Title: Mus musculus Rpl36a-ps1 – Ribosomal protein L36A, pseudogene 1 [A0A2I3BPG9]

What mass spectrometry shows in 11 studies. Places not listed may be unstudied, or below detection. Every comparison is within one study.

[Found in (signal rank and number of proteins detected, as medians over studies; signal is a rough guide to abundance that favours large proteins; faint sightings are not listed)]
* KP-1 cells: rank 250 of 3600 (1 study)
* KPK cells: rank 560 of 3700 (1 study)
* AML12 cells: rank 880 of 4100 (1 study)
* cultured hippocampal neurons: rank 1100 of 4400 (1 study)
* muscle: rank 1000 of 3500 (1 study)
* lens fiber cells: rank 860 of 2300 (1 study)
* oocytes: rank 1000 of 1500 (1 study)
* ML-1 cells: rank 2300 of 7000 (1 study)
* prefrontal cortex: rank 2600 of 6200 (1 study)
* thalamus: rank 3100 of 8800 (1 study)
* B cells: rank 3600 of 7500 (1 study)

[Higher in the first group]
* naive CD4+ T cells purified from spleens of mice; 24 h activation with anti-CD3/CD28 vs resting, young mice: 1.6× (n=3)